Danio rerio Glycogenin 1 (gyg1a) [Q6NV37]

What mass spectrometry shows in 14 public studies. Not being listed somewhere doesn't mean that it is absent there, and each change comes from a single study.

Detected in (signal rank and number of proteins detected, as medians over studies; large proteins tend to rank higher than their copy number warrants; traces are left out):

endothelial cells [no. 110 of 2000 (1 study)]
embryo [no. 110 of 1000 (2 studies, 81 to 140)]
larval trunk [no. 310 of 5700 (1 study)]
liver [no. 370 of 5200 (1 study)]
ventricle [no. 500 of 5000 (1 study)]
larva [no. 460 of 3700 (2 studies, 430 to 490)]
atrium [no. 600 of 5300 (1 study)]
PAC2 cells [no. 900 of 6400 (1 study)]
heart ventricle [no. 270 of 440 (1 study)]
heart atrium [no. 540 of 830 (1 study)]
heart [no. 680 of 1200 (1 study)]
eye [no. 1200 of 2700 (1 study)]
sperm [no. 1900 of 4700 (1 study)]